Title: 6-Thioguanine versus untreated in parental human A375 melanoma cells

Parental A375 melanoma cells were treated with the purine analogue 6-thioguanine or left untreated, and whole-cell proteomes were compared. 6-Thioguanine is incorporated into DNA. The resulting mismatches are recognised by the mismatch repair machinery, which leads to cell-cycle arrest and cell death. The study screened for microproteins that protect cells from this drug.

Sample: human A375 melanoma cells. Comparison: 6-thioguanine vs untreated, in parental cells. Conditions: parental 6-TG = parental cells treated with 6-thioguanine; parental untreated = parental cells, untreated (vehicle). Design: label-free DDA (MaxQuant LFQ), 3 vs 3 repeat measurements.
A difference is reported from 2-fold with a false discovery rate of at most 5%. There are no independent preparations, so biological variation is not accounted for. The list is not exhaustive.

Of 1682 proteins compared, 20 were higher and 50 lower in “parental 6-TG” than in “parental untreated”.

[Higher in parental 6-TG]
* SERPINE2; 11×
* ASNS; 5.8×
* HSPA5; 4.4×
* OGA; 4.1×
* LGALS3BP; 3.6×
* THBS1; 3.2×
* SPANXC/SPANXD; 3×
* MT-CO2; 2.9×
* SPANXB1; 2.7×
* ATP5F1C; 2.4×
* COMT; 2.4×
* COX5B; 2.3×
* VDAC2; 2.3×
* PDIA4; 2.3×
* COMMD1; 2.3×
* VDAC1; 2.3×
* GNG12; 2.3×
* MORF4L2; 2.2×
* PSPH; 2.2×
* RALY; 2.1×

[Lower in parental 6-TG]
* ITGA6; 6.5×
* MSH6; 5.2×
* GNL3; 5.1×
* CSPG4; 4.8×
* PRRC2C; 4.4×
* SMC2; 4.3×
* ROCK2; 4.1×
* EEA1; 3.7×
* MTREX; 3.3×
* DDB1; 3.3×
* MSH2; 3.2×
* SMC4; 3.1×
* NUP93; 3×
* SEC23B; 2.9×
* LAMB1; 2.9×
* SMARCA5; 2.9×
* KPNA2; 2.9×
* FARSA; 2.7×
* BYSL; 2.7×
* SPTBN1; 2.6×
* SMARCC2; 2.5×
* MCM3; 2.5×
* ITGB4; 2.3×
* TPP2; 2.3×
* PPP1R12A; 2.2×
* AP3S1; 2.2×
* PLOD3; 2.1×
* RANBP2; 2.1×
* PICALM; 2.1×
* MACF1; 2.1×
* CUL4B; 2.1×
* POLR2B; 2.1×
* SNW1; 2.1×
* TGOLN2; 2.1×
* GLG1; 2×
* MCM6; 2×
* EHD2; 2×
* CCDC50; 2×

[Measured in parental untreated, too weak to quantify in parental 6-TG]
* RPL22L1; 3/3 replicates
* DNMT1; 3/3 replicates
* TYMS; 3/3 replicates
* CDH2; 3/3 replicates
* UBE2C; 3/3 replicates
* TOP2A; 3/3 replicates
* ELAC2; 3/3 replicates
* PDS5A; 3/3 replicates
* DRG1; 3/3 replicates
* RRM2; 3/3 replicates
* VTA1; 3/3 replicates
* CEBPZ; 3/3 replicates

Proteins of DNA replication and mitosis fall or drop below detection, including thymidylate synthase, RRM2, TOP2A, UBE2C, MCM3 and condensin subunits, pointing to proliferation arrest. The mismatch repair proteins MSH2 and MSH6 are lower in treated cells, which matters because this pathway is needed for 6-thioguanine toxicity. Some ER stress markers (BiP, ASNS, PDIA4) also rise. The replicates are technical repeats rather than independent cultures.